# Gallus gallus DHX33 – Uncharacterized protein

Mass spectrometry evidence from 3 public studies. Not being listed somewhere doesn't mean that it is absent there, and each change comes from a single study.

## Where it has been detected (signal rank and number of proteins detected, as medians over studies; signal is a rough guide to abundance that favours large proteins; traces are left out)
DT40 cells: no. 3100 of 6100 (1 study)
chondrogenic micromass culture: no. 3900 of 5900 (1 study)

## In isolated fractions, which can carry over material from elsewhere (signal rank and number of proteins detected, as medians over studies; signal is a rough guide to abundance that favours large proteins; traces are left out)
DT40 cells, chromatin: no. 720 of 4200 (1 study)

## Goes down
day 15 vs day 1 of chondrogenic culture — chondrogenic micromass cultures from chicken embryonic limb bud chondroprogenitor cells — 3.4x (n=3)
day 6 vs day 1 of chondrogenic culture — chondrogenic micromass cultures from chicken embryonic limb bud chondroprogenitor cells — 1.9x (n=3)